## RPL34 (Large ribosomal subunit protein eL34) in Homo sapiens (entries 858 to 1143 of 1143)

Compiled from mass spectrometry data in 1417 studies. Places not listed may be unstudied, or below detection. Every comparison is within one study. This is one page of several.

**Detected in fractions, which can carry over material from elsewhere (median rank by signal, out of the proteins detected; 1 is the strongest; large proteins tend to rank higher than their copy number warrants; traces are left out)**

- MCF-7 cells, extracellular vesicles	#240 of 2400 (2 studies, 54 to 430)
- HEK293T cells, microsomes	#400 of 6400 (1 study)
- AGS cells, extracellular vesicles	#190 of 1400 (1 study)
- cardiac progenitor cells, extracellular vesicles	#150 of 880 (1 study)
- AGS cells, extracellular vesicles (Homo sapiens with Helicobacter pylori)	#200 of 1600 (1 study)
- cingulate gyrus, sarkosyl-insoluble fraction	#170 of 1100 (1 study)
- foreskin fibroblasts, nucleus	#350 of 4500 (1 study)
- BEL-1 cells, cell surface	#250 of 2300 (1 study)
- brain microvascular endothelial cells, extracellular vesicles	#210 of 1500 (1 study)
- iPSC-derived astrocytes, extracellular vesicles (Homo sapiens with JC polyomavirus)	#320 of 3600 (1 study)
- MM.1S cells, cell surface	#290 of 2900 (1 study)
- SW1353 cells, ribosomes	#100 of 360 (1 study)
- U2OS cells, SDS-insoluble fraction	#170 of 1000 (1 study)
- IMR-5 cells, plasma membrane	#380 of 4500 (1 study)
- NBL-S cells, plasma membrane	#390 of 4800 (1 study)
- K562 cells, lysosomes	#360 of 3700 (1 study)
- IMR-90 cells, insoluble fraction	#500 of 7300 (1 study)
- kidney organoids, cellular fraction	#380 of 4100 (1 study)
- HEK293T cells, extracellular vesicles	#290 of 2300 (4 studies, 140 to 450)
- PANC-1 cells, cell surface	#230 of 1400 (1 study)
- adipocytes, mitochondria	#270 of 2000 (1 study)
- MRC-5 cells, membranes	#330 of 2800 (1 study)
- 16HBE14o- cells, microvesicles (Homo sapiens with Mycobacteroides abscessus)	#420 of 4500 (1 study)
- RL95-2 cells, extracellular vesicles	#240 of 1400 (1 study)
- RPMI 8226 cells, cell surface	#320 of 2600 (2 studies, 320 to 330)
- KOPN-8 cells, cell surface	#300 of 2100 (1 study)
- myoblasts, membranes	#360 of 3000 (1 study)
- iPSC-derived cardiac fibroblast matrix, decellularized extracellular matrix	#500 of 5700 (1 study)
- HepaRG cells, culture medium	#170 of 640 (1 study)
- AMO-1 cells, cell surface	#350 of 2600 (3 studies, 300 to 560)
- HD-MB03 cells, nucleus	#320 of 2200 (1 study)
- SH-SY5Y cells, extracellular neuromelanin-like granules	#300 of 1900 (1 study)
- OE21 cells, culture medium	#240 of 1200 (1 study)
- kidney organoids, extracellular matrix	#420 of 3500 (1 study)
- KU812 cells, RNA-binding proteome	#270 of 1400 (1 study)
- MCF7 cells, nucleus	#240 of 980 (1 study)
- breast fibroblasts, extracellular vesicles	#330 of 1900 (1 study)
- breast cancer bone metastatic cells, Dact1 condensates	#260 of 1100 (1 study)
- PNT2 cells, membranes	#430 of 3000 (1 study)
- 16HBE14o- cells, extracellular vesicles	#230 of 830 (1 study)
- U2OS cells, chromatin	#470 of 3600 (2 studies, 290 to 660)
- MIA PaCa-2 cells, membranes	#380 of 2300 (1 study)
- frontal cortex, sarkosyl-insoluble fraction	#360 of 2100 (1 study)
- apoptotic bodies, extracellular vesicles	#380 of 2200 (1 study)
- NLF cells, plasma membrane	#530 of 4300 (1 study)
- stomach, ultrafiltrate below 10 kDa	#330 of 1700 (1 study)
- liver, low-speed pellet	#490 of 3600 (1 study)
- fibroblasts, nucleus (Homo sapiens with Murine respirovirus)	#660 of 6600 (1 study)
- PC-3 cells, membranes	#550 of 4600 (1 study)
- T24 cells, extracellular matrix	#240 of 880 (1 study)
- fibroblasts, nucleus	#670 of 6600 (1 study)
- appendix, lysosome-enriched fraction	#380 of 2100 (1 study)
- fibroblasts, mitochondria-enriched membranes	#470 of 3100 (1 study)
- U2OS cells, mitochondria-enriched membranes	#540 of 3900 (1 study)
- EBV B lymphoblastoid cells, cell surface	#460 of 2700 (1 study)
- HCT116 cells, cytoplasm	#500 of 3200 (1 study)
- MDA-MB-231 cells, membranes	#580 of 4300 (1 study)
- KG-1a cells, SMA-resistant membranes	#460 of 2700 (1 study)
- SK-BR-3 cells, membranes	#450 of 2500 (1 study)
- SK-N-AS cells, plasma membrane	#600 of 4400 (1 study)
- coronary artery endothelial cells, nucleus	#310 of 1200 (1 study)
- AC16 cells, extracellular vesicles	#420 of 2000 (1 study)
- liver, microsomes	#570 of 3800 (1 study)
- myeloma plasma cells, cell surface	#430 of 2000 (1 study)
- NCI-H358 cells in decellularized lung scaffold, extracellular matrix extract (Homo sapiens with Rattus norvegicus)	#520 of 3000 (1 study)
- RS4;11 cells, cell surface	#490 of 2600 (1 study)
- HEK293 cells, cytosol	#570 of 3500 (1 study)
- KM12L4a cells, culture medium	#520 of 2700 (1 study)
- lung, insoluble fraction	#370 of 1400 (1 study)
- pancreatic stellate cells, culture medium	#460 of 2100 (1 study)
- HIPEC cells, extracellular vesicles (Homo sapiens with Human betaherpesvirus 5)	#480 of 2300 (1 study)
- Jurkat cells, extracellular vesicles	#640 of 4100 (2 studies, 230 to 1000)
- Huh7 cells, cytoplasm	#790 of 5700 (1 study)
- KBM-7 cells, chromatin	#610 of 3200 (1 study)
- REH cells, cell surface	#510 of 2300 (1 study)
- iPSC-derived astrocytes, extracellular vesicles	#650 of 3600 (1 study)
- HIPEC cells, extracellular vesicles	#510 of 2200 (1 study)
- SUP-B15 cells, cell surface	#530 of 2300 (1 study)
- LAPC-4 cells, extracellular vesicles	#830 of 5600 (1 study)
- BV-173 cells, cell surface	#560 of 2500 (1 study)
- K562 cells, lysosomal insoluble fraction	#680 of 3600 (1 study)
- U937 cells, culture medium	#530 of 2100 (1 study)
- HEK293 cells, mitochondria	#750 of 4200 (3 studies, 310 to 880)
- liver, RIPA-insoluble fraction	#460 of 1600 (1 study)
- HF-TERT fibroblasts, cell surface (Homo sapiens with human cytomegalovirus)	#480 of 1700 (1 study)
- MDA-MB-231 cells, extracellular vesicles	#520 of 1900 (3 studies, 170 to 530)
- neuroblastoma xenograft, plasma membrane	#780 of 4300 (1 study)
- TOM-1 cells, cell surface	#580 of 2300 (1 study)
- colorectal cancer cell lines, culture medium	#800 of 4100 (1 study)
- SEM cells, cell surface	#610 of 2400 (1 study)
- HEK293F cells, cytosol	#680 of 2900 (1 study)
- lung adenocarcinoma cell lines, membranes	#600 of 2200 (1 study)
- HCT116 cells, membranes	#710 of 3100 (2 studies, 640 to 780)
- HEK293 cells, soluble fraction	#840 of 4200 (1 study)
- Kelly cells, plasma membrane	#750 of 3400 (1 study)
- HEK293 cells, exported nanoparticle-condensate complexes	#660 of 2500 (1 study)
- HAP1 cells, nucleus	#640 of 2400 (1 study)
- cerebral cortex, microvessels	#1100 of 6100 (1 study)
- K562 cells, mitochondria	#780 of 3100 (1 study)
- cancer-associated fibroblasts, culture medium	#900 of 4100 (1 study)
- HCT116 cells, mitochondria	#750 of 2700 (1 study)
- lung cancer cell lines, culture medium	#950 of 4100 (1 study)
- colorectal cancer organoids, culture medium	#900 of 3700 (1 study)
- HEK293T cells, mitochondria	#780 of 2800 (1 study)
- pancreatic cancer cell lines, culture medium	#960 of 4100 (1 study)
- metastatic melanoma tissue, extracellular vesicles	#1200 of 6000 (1 study)
- bronchial epithelial cells, mucus	#980 of 4000 (1 study)
- SU-DHL-5 cells, chromatin	#920 of 3400 (1 study)
- iPSC-derived motor neurons, synaptosomes	#910 of 3300 (1 study)
- cerebral cortex, synaptoneurosomes	#1200 of 5400 (1 study)
- Huh7 cells, nucleus	#1100 of 4200 (1 study)
- K562 cells, NP-40-soluble fraction	#1300 of 5400 (1 study)
- naive pluripotent stem cells, chromatin	#1400 of 5600 (1 study)
- angular gyrus, sarkosyl-insoluble fraction	#1700 of 7500 (1 study)
- fibroblasts, cytosol	#1600 of 6100 (1 study)
- SW480 cells, culture medium	#1500 of 5100 (1 study)
- fibroblasts, cytosol (Homo sapiens with Murine respirovirus)	#1700 of 5900 (1 study)

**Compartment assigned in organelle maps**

- ribosome	Flp-In 293 cells, U2OS cells, SGBS adipocytes, THP-1 cells, iNeurons, CFBE41o- cells

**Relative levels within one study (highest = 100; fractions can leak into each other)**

- induced pluripotent stem cells 100, neural progenitor cells 46, cortical neurons 36
- BEL-1 cells cell surface 100, KOPN-8 cells cell surface 90, RS4;11 cells cell surface 54, EBV B lymphoblastoid cells cell surface 54, down to BV-173 cells cell surface 38
- epidermis 100, stratum corneum 20, subcutis 16, dermis 14
- SIG-M5 cells 100, OCI-AML2 cells 83, MV4-11 cells 77, HEL92.1.7 cells 77, down to ML-2 cells 44
- PNT2 cells membranes 100, SK-BR-3 cells membranes 85, Caco-2 cells membranes 33
- stromal vascular fraction 100, white adipose tissue 78, adipocytes 44
- Panc 10.05 cells 100, MIA PaCa-2 cells 48, SW1990 cells 40, PANC-1 cells 27, down to HPAC cells 17
- pancreatic stellate cells 100, PANC-1 and stellate cell co-culture 7, PANC-1 cells 5
- pancreatic stellate cells 100, PANC-1 cells 31, PANC-1 and stellate cell co-culture 27
- fractions of HEK293T cells: microsomes 100, REEP5-positive ER membrane vesicles 21, whole 17
- fractions of HEK293T cells: microsomes 100, SEC61b-positive ER membrane vesicles 21, whole 12
- fractions of MDA-MB-231 cells: small extracellular vesicles 100, large extracellular vesicles 58, blebbisomes 47, motile vesicles 35

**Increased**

- human A375 melanoma cells; gemcitabine (20 nM, 24 h) vs untreated: 1.6x (n=3)
- human A375 melanoma cells; riboflavin-deficient vs 1 µM riboflavin medium, 144 h: 1.6x (n=5)
- human A375 melanoma cells; CR-1-31-B (10 nM, 36 h) vs DMSO: 2.2x (n=4)
- immortalized fetal human astrocytes (SV40); interferon-gamma vs untreated: 1.7x (n=3)
- primary B cells isolated from human peripheral blood and cultured; EBV infection (2 days) vs uninfected: 1.3x (n=3)
- primary B cells isolated from human peripheral blood and cultured; EBV infection (4 days) vs uninfected: 1.5x (n=3)
- primary B cells isolated from human peripheral blood and cultured; EBV infection (7 days) vs uninfected: 1.4x (n=3)
- purified blood neutrophil granulocytes from humans; chronic granulomatous disease vs healthy: 1.5x (n=5)
- human bone marrow-derived mesenchymal stromal cells expanded in culture; adipogenic differentiation (14 days) vs undifferentiated: 1.9x (n=5)
- acid-extracted nuclear proteins from human H9 embryonic stem cells; passage 6 of conversion vs primed hESCs: 2.1x (n=4)
- human HEK293T cells; MG132 vs DMSO in cysteine-free medium: 1.8x (n=4)
- human HEK293T cells; MLN4924 vs DMSO in cysteine-free medium: 1.6x (n=4)
- culture medium of differentiated human HepaRG cells; 10 µM tebufenpyrad vs DMSO solvent control, 24 h: 4.4x (n=3)
- immature hepatocytes (day 16 of differentiation) derived from human embryonic stem cells; HNF4A DNA-binding domain deletion vs wild type, at day 16: quantified only in Day 16 DBD mutant (n=4)
- human HT-29 colorectal adenocarcinoma cells; 50 µM mitragynine (24 h) vs DMSO vehicle: 1.9x (n=5)
- human Huh7.5 hepatoma cells transduced with lentivirus; Zika virus infection vs mock, in empty-vector control cells: 4.9x (n=4)
- human Huh7.5 hepatoma cells transduced with lentivirus; dengue virus 2 infection vs mock, in empty-vector control cells: 4.2x (n=5)
- day-12 induced neurons derived from human H9 embryonic stem cells; ATG12 knockout vs wild type: 1.5x (n=3)
- small extracellular vesicles from the supernatant of human iPSC-derived astrocytes; JC polyomavirus infection (day 14) vs mock infection: 1.8x (n=4)
- small extracellular vesicles from the supernatant of human iPSC-derived astrocytes; JC polyomavirus infection (day 21) vs mock infection: 2.2x (n=4)
- NP-40-soluble proteins of human K562 cells; heat shock (1 h recovery) vs mock shock: 1.4x (n=3)
- NP-40-soluble proteins of human K562 cells; heat shock (2 h recovery) vs mock shock: 1.3x (n=3)
- RIPA-insoluble protein fraction of human liver tissue; severe alcohol-related hepatitis vs alcohol-related cirrhosis: 2x (n=11)
- airway cells laser-microdissected from human lung tissue sections; fibrotic uninvolved airways vs non-fibrotic control airways: 2.2x (n=6)
- WHO grade I meningioma tumour tissue from patients; formalin-fixed paraffin-embedded vs fresh frozen preservation: 3.9x (n=8)
- human induced pluripotent stem cell-derived retinal pigment epithelium monolayers; 48 h after enzymatic dissociation vs undissociated monolayer: 1.8x (n=3)
- human THP-1 cells; Semliki Forest virus infection vs mock: 2.7x (n=4)

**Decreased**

- human A1847 ovarian cancer cells; dBET6-resistant vs parental: 3.3x (n=4)
- extracellular vesicles isolated from human amniotic fluid; term vs second trimester gestation: 2.7x (n=6)
- primary human brain astrocytes cultured from healthy cortical tissue; HIV-1 and SARS-CoV-2 co-infection vs mock: 1.3x (n=3)
- chromatin fraction of human BLaER1 cells; 24 h after induction vs uninduced, both DMSO vehicle: 1.6x (n=3)
- brain organoids derived from human induced pluripotent stem cells; prototypic OROV BeAn infection vs mock: 2.9x (n=3)
- chronically stimulated human primary CD8+ T cells expanded in culture; TWS119 (7 µmol/L) vs DMSO: 4.2x (n=3)
- human cerebral organoids derived from stem cells; day 43 vs day 0 of differentiation: 1.7x (n=4)
- human cerebral organoids derived from stem cells; day 70 vs day 0 of differentiation: 2.2x (n=4)
- human cerebral organoids derived from stem cells; day 120 vs day 0 of differentiation: 2.1x (n=4)
- 10-week cortical organoids differentiated from human induced pluripotent stem cells vs human induced pluripotent stem cells (UCLiOO017-A-1 line); cortical organoids (IDMA medium) vs undifferentiated iPSCs: 2.8x (n=3)
- 10-week cortical organoids differentiated from human induced pluripotent stem cells vs human induced pluripotent stem cells (UCLiOO017-A-1 line); cortical organoids (BrainPhys medium) vs undifferentiated iPSCs: 4.3x (n=3)
- cultured human cells; FBL knockdown vs scrambled control, 96 h: 1.4x (n=3)
- human neural stem cells differentiated in culture for 14 days vs human neural stem cells in culture; 14 days of differentiation (PBS) vs undifferentiated: 1.7x (n=3)
- human neocortex-derived neuroepithelial stem cell cultures; 30 days of differentiation vs undifferentiated stem cells: 1.9x (n=3)
- human neocortex-derived neuroepithelial stem cell cultures; 60 days of differentiation vs undifferentiated stem cells: 2.1x (n=3)
- human neocortex-derived neuroepithelial stem cell cultures; 90 days of differentiation vs undifferentiated stem cells: 2.3x (n=3)
- human neocortex-derived neuroepithelial stem cell cultures; 120 days of differentiation vs undifferentiated stem cells: 1.9x (n=2)
- embryoid bodies differentiated from human H9 embryonic stem cells vs human H9 embryonic stem cells; embryoid body differentiation vs undifferentiated stem cells: 1.5x (n=3)
- embryoid bodies differentiated from human HS980 embryonic stem cells vs human HS980 embryonic stem cells; embryoid body differentiation vs undifferentiated stem cells: 1.4x (n=3)
- microdissected parenchymal regions of pancreas from pancreatic ductal adenocarcinoma patients; neoplastic parenchyma vs histologically healthy acinar parenchyma: 2.3x (n=9)
- crude chromatin fraction of human HEK293 cells; heat shock vs control: 1.8x (n=3)
- human HEK cells with inducible His-tagged SPG7; doxycycline-induced SPG7 E409Q vs uninduced (DMSO): 2.1x (n=5)
- human HEK293T cells; chronic heat stress 39 °C for 4 days vs 37 °C, wild type: 1.5x (n=3)
- human HEK293T cells; chronic heat stress 39 °C for 4 days vs 37 °C, Hsp90α knockout: 1.5x (n=3)
- human hTERT RPE-1 retinal pigment epithelial cells; ionizing radiation-induced senescence vs proliferating cells: 1.6x (n=4)
- human Huh7 hepatoma cells; SARS-CoV infection (24 h) vs mock: 1.4x (n=3)
- human Huh7 hepatoma cells; SARS-CoV infection (48 h) vs mock: 1.6x (n=3)
- polysomes isolated from human Huh7 cells; poliovirus (3 h) vs mock: 1.6x (n=3)
- human imBMEP-A immortalized bone marrow erythroid progenitor cells; day 7 vs day 0 of differentiation: 1.6x (n=8)
- H9 human embryonic stem cells differentiating into induced neurons by NGN2 induction; day 2 vs day 0 of neuronal differentiation: 1.4x (n=2)
- H9 human embryonic stem cells differentiating into induced neurons by NGN2 induction; day 4 vs day 0 of neuronal differentiation: 1.9x (n=2)
- H9 human embryonic stem cells differentiating into induced neurons by NGN2 induction; day 6 vs day 0 of neuronal differentiation: 2.3x (n=2)
- H9 human embryonic stem cells differentiating into induced neurons by NGN2 induction; day 8 vs day 0 of neuronal differentiation: 2.3x (n=2); this study has 2 more such comparisons
- human iPSC-derived NGN2-induced glial-free excitatory neurons (igNeurons) differentiated from iPSCs; 9 days of differentiation vs undifferentiated iPSCs: 4.6x (n=3)
- human iPSC-derived NGN2-induced glial-free excitatory neurons (igNeurons) differentiated from iPSCs; day 40 neurons vs undifferentiated iPSCs: 11x (n=3)
- human iPSC-derived cells carrying doxycycline-inducible NGN2, cultured feeder-free; day 7 of neuronal induction vs undifferentiated iPSCs: 1.9x (n=3)
- human iPSC-derived cells carrying doxycycline-inducible NGN2, cultured feeder-free; day 14 of neuronal induction vs undifferentiated iPSCs: 1.9x (n=3)
- human iPSC-derived cardiomyocytes; day 60 vs day 5 of maturation, cTnC D65A mutant: quantified only in D65A day 5 (n=3)
- human induced pluripotent stem cells differentiated into keratinocytes in culture; day 17 of differentiation vs day 0: 1.6x (n=5)
- human KOLF2.1J iPSCs differentiated into neurons in culture; day 10 of neuronal differentiation vs undifferentiated iPSCs: 2x (n=5)
- human KOLF2.1J iPSCs differentiated into neurons in culture; day 14 of neuronal differentiation vs undifferentiated iPSCs: 1.7x (n=5)
- human KOLF2.1J iPSCs differentiated into neurons in culture; day 21 of neuronal differentiation vs undifferentiated iPSCs: 2.1x (n=5)
- human KOLF2.1J iPSCs differentiated into neurons in culture; day 28 of neuronal differentiation vs undifferentiated iPSCs: 2.3x (n=5)
- human NGN3-inducible iPSC-derived neurons (NGN3m line) differentiated in culture; day 5 vs day 0 of doxycycline-induced NGN3 differentiation: 1.9x (n=3)
- human NGN3-inducible iPSC-derived neurons (NGN3m line) differentiated in culture; day 5 vs day 3 of doxycycline-induced NGN3 differentiation: 1.5x (n=3)
- human Ff-I01 iPSCs differentiated into hepatocyte-like cells in 2D culture; day 7 of differentiation vs day 0 iPSCs: 2.1x (n=3)
- human Ff-I01 iPSCs differentiated into hepatocyte-like cells in 2D culture; day 9 of differentiation vs day 0 iPSCs: 1.7x (n=3)
- human Ff-I01 iPSCs differentiated into hepatocyte-like cells in 2D culture; day 11 of differentiation vs day 0 iPSCs: 1.5x (n=3)
- human Ff-I01 iPSCs differentiated into hepatocyte-like cells in 2D culture; day 13 of differentiation vs day 0 iPSCs: 2x (n=3)
- human Ff-I01 iPSCs differentiated into hepatocyte-like cells in 2D culture; day 17 of differentiation vs day 0 iPSCs: 1.8x (n=2)
- human jejunal enteroids derived from adult stem cells; apical-out suspension culture vs Matrigel culture, both in differentiation medium for 6 days: 1.6x (n=4)
- immortalized human KM155C25 skeletal muscle satellite cells; differentiation day 1 (24 h) vs proliferating myoblasts (day -1): 1.3x (n=3)
- immortalized human KM155C25 skeletal muscle satellite cells; differentiation day 2 (48 h) vs proliferating myoblasts (day -1): 1.4x (n=3)
- immortalized human KM155C25 skeletal muscle satellite cells; differentiation day 3 (72 h) vs proliferating myoblasts (day -1): 1.4x (n=3)
- immortalized human KM155C25 skeletal muscle satellite cells; differentiation day 4 (96 h) vs proliferating myoblasts (day -1): 1.4x (n=3)
- formalin-fixed paraffin-embedded liver tissue from patients with hepatocellular carcinoma; lymphocyte-rich hepatocellular carcinoma vs adjacent normal tissue: 1.7x (n=13)
- human LNCaP prostate cancer cells grown in 2D culture; bicalutamide-resistant vs parental: 2x (n=3)
- human LUHMES cells differentiated towards neurons in culture; day 15 of differentiation vs day 0, wild type: 2.2x (n=3)
- human MCF-7 breast cancer cells FACS-sorted from 3D spheroids; co-culture with neural progenitor cells vs spheroids alone: 1.5x (n=4)
- human MDA-MB-231 breast cancer cells; palbociclib (7 days) vs DMSO, in serum-containing medium: 1.8x (n=2)
- serum-free culture medium of human MDA-MB-231 breast cancer cells; palbociclib (7 days) vs DMSO: 1.3x (n=3)
- human MDA-MB-231 breast cancer cells vs human MCF-10A breast epithelial cells; MDA-MB-231 triple-negative breast cancer cells vs non-tumorigenic MCF-10A cells: 1.6x (n=9)
- extracellular vesicles secreted by human MOLM-14 acute myeloid leukemia cells; 100 nM crenolanib vs DMSO control: 2.3x (n=3)
- extracellular vesicles secreted by human MOLM-14 acute myeloid leukemia cells; 10 nM crenolanib plus 50 nM HPI-1 vs DMSO control: 2.3x (n=3)
- surface proteins of human monocyte-derived macrophages differentiated in culture from CD14+ blood monocytes; interferon gamma (M1 polarisation) vs M-CSF-only control: 2.1x (n=2)
- human iPSC-derived patterned motor neurons; differentiation time point 10 vs time point 1: 2.7x (n=2)
- neural progenitor cells differentiated from human induced pluripotent stem cells vs human induced pluripotent stem cells; neural progenitor cells vs pluripotent stem cells: 2.1x (n=6)
- 3D neural stem cell spheroids derived from human SBAD2 iPSCs by neural induction vs human SBAD2 induced pluripotent stem cells; day 21 neural stem cells vs day 0 iPSCs: 6x (n=5)
- human high-grade serous ovarian cancer cells; BCL2 inhibitor (72 h) vs DMSO: 1.7x (n=3)
- human high-grade serous ovarian cancer cells; MEK inhibitor (72 h) vs DMSO: 1.6x (n=3)
- formalin-fixed paraffin-embedded pancreas tissue from people; acinar cell carcinoma vs normal: 1.8x (n=9)
- formalin-fixed paraffin-embedded pancreas tissue from people; pancreatic ductal adenocarcinoma vs normal: 3.1x (n=9)
- human PaTu-8902 pancreatic cancer cells; 5 uM brequinar (24 h) vs DMSO: 1.3x (n=3)
- human PaTu-8902 pancreatic cancer cells; 500 nM brequinar (7 days) vs DMSO: 1.5x (n=3)
- human PaTu-8902 pancreatic cancer cells; 5 uM brequinar (7 days) vs DMSO: 2.2x (n=3)
- human PaTu-8988T pancreatic cancer cells; 500 nM brequinar (24 h) vs DMSO: 1.3x (n=3)
- human PaTu-8988T pancreatic cancer cells; 5 uM brequinar (24 h) vs DMSO: 1.5x (n=3)
- human SH-SY5Y neuroblastoma cells; retinoic acid in 10% FBS for 6 days vs undifferentiated: 1.6x (n=3)
- human SH-SY5Y neuroblastoma cells; retinoic acid then retinoic acid plus TPA in 10% FBS for 6 days vs undifferentiated: 2x (n=3)
- human SH-SY5Y neuroblastoma cells; retinoic acid then retinoic acid plus TPA in 3% FBS for 6 days vs undifferentiated: 1.8x (n=3)
- full-thickness skin biopsies from leg wounds of healthy older adults; 2 days after wounding vs 1 day after wounding: 1.4x (n=14)
- sonicate fluid from arthroplasty components removed at revision surgery from people; periprosthetic joint infection vs non-infectious arthroplasty failure: 1.8x (n=24)
- human pluripotent stem cells differentiating into cerebral organoids; 8 days vs 0 min of differentiation: 1.3x (n=4)
- PMA-differentiated human THP-1 macrophages vs human THP-1 cells; PMA-differentiated M0 macrophages vs undifferentiated THP-1 monocytes: 1.5x (n=3)
- human U1 promonocytic cells latently infected with HIV-1; DON vs untreated: 1.5x (n=3)
- human U1 promonocytic cells latently infected with HIV-1; DON plus prostratin vs untreated: 1.5x (n=3)
- human U251 glioblastoma cells under continuous temozolomide treatment; temozolomide for 6 days vs untreated: 2.1x (n=5)
- human U251 glioblastoma cells under continuous temozolomide treatment; temozolomide for 10 days vs untreated: 1.8x (n=5)
- culture supernatant of human U937 cells; TNF plus Smac mimetic plus IDN-6556 (7 h) vs untreated: 4.1x (n=4)
- culture supernatant of human U937 cells; IDN-6556 added to TNF plus Smac mimetic (7 h): 3.8x (n=4)
- human U937 promonocytic cells; DON vs untreated: 1.5x (n=3)
- human U937 promonocytic cells; DON plus prostratin vs untreated: 1.4x (n=3)
- tissue-engineered human veins; reconditioning with whole blood vs decellularized: 1.8x (n=15)
- human WI-38 fibroblast cells; aging vs control: 1.8x

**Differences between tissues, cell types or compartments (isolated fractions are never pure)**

- Homo sapiens A549 cells; late vs early endosomes, infected without amphotericin B: 1.5x lower (n=3)
- Homo sapiens; primary adipocytes vs stromal vascular fraction: 2x lower (n=7)
- Homo sapiens CD4+ T cells; nucleus vs cytosol, resting cells: 2x lower (n=3)
- Homo sapiens CD4+ T cells; membrane/organelle fraction vs cytosol, resting cells: 2.2x lower (n=3)
- Homo sapiens cultured cells; nucleus vs cytoplasm in mock-infected cells: 2x higher (n=4)
- conditioned medium of human DiFi colorectal cancer cells; supermeres vs extracellular vesicle pellet, 3D culture: quantified only in EV pellet 3D (n=3)
- laser-microdissected epithelial cells from human fallopian tube lesions and high-grade serous carcinoma; FOXJ1-positive vs FOXJ1-negative epithelium: 1.5x lower (n=25)
- Homo sapiens; foreskin fibroblasts vs H9 embryonic stem cells: 1.5x lower (n=3)
- Homo sapiens; foreskin fibroblasts vs HS980 embryonic stem cells: 1.3x lower (n=3)
- Homo sapiens hCMEC/D3 cells; plasma membrane vs crude membrane in hCMEC/D3 cells: 1.6x lower (n=3)
- human HEK293T cells expressing cleavable epitope-tagged REEP5; microsomes vs cell lysate: 5.4x higher (n=3)
- human HEK293T cells expressing cleavable epitope-tagged SEC61b; microsomes vs cell lysate: 7.8x higher (n=3)
- extracellular vesicles from human MDA-MB-231 breast cancer cells; MoVes vs small EVs: 2.8x lower (n=3)
- Homo sapiens; monocytes vs CD8+ T cells: 1.7x lower (n=4)
- human neural stem cells; nucleus vs whole cell input: 1.6x lower (n=4)
- human neural stem cells; nucleus vs cytosol: 1.5x lower (n=4)
- Homo sapiens; islets vs exocrine tissue, non-pregnant: 2.2x lower (n=6)
- Homo sapiens; PC3 vs 22RV1 cells, both vehicle controls in full medium: 2.4x higher (n=2)
- Homo sapiens; RKO cells vs iPSCs: 1.3x lower (n=3)
- human SW480 colorectal cancer cells; small extracellular vesicles vs cell lysate: 7.5x lower (n=3)
- human SW480 colorectal cancer cells; small membrane-bound remnants vs cell lysate: 1.7x lower (n=3)
- Homo sapiens; fibroblast-like synoviocytes vs mesenchymal stromal cells: 1.9x lower (n=5)

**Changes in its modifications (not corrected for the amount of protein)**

- K36 ubiquitination (diGly remnant on lysine) (P49207): human SH-SY5Y cells; CCNF knockout vs wild type: 1.6x higher (n=4)
- S12 phosphorylation (P49207): human BT-474 cells; 10% serum (10 min) vs untreated: 2.6x higher (n=4)
- S12 phosphorylation (P49207): human HCT116 cells; Salmonella infection (30 min) vs uninfected: 3x higher (n=3)
- S12 phosphorylation (P49207): human HCT116 cells; Salmonella infection (2 h) vs uninfected: 2x higher (n=3)
- S12 phosphorylation (P49207): human HCT116 cells; Salmonella infection for 2 h vs 30 min: 1.5x lower (n=3)
- S12 phosphorylation (P49207): human MDA-MB-231 breast cancer cells; PPP1R9B knockout vs parental cells: 3.6x higher (n=3)
- S12 phosphorylation (P49207): human MM.1S multiple myeloma cells; 18 nM carfilzomib (24 h) vs DMSO: 4.9x higher (n=3)
- S12 phosphorylation (P49207): human OVCAR5 ovarian cancer cells; cisplatin for 24 h vs untreated, V5 control cells: 2.8x lower (n=4)
- S12 phosphorylation (P49207): human PANC-1 pancreatic carcinoma cells; vvDD-IL2 vaccinia virus infection vs mock: 1.7x lower (n=4)
- S12 phosphorylation (P49207): human retinal pigment epithelial cells; USP7 inhibitor (2 h) vs untreated: 1.3x higher (n=3)
- S12 phosphorylation (P49207): human retinal pigment epithelial cells; USP7 inhibitor (4 h) vs untreated: 1.6x higher (n=2)
- S12 phosphorylation (P49207): human RPE1 epithelial cells; DYRK1B-SFB overexpression (doxycycline, 36 h) vs DYRK1B control line: 3.2x higher (n=2)
- S68 phosphorylation (P49207): human MM.1S multiple myeloma cells; 18 nM carfilzomib (24 h) vs DMSO: 24x higher (n=3)